**Toxoplasma gondii putative eukaryotic initiation factor-1A (TGGT1_262720)**

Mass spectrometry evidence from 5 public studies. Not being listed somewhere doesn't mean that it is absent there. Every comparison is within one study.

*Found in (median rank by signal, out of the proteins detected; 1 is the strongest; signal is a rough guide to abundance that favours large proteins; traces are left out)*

- cultured cells: #760 of 2600 (1 study)
- tachyzoites: #1100 of 4400 (3 studies, 660 to 1400)

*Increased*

- cultured human cells; Toxoplasma gondii infection vs uninfected: quantified only in infected (n=6)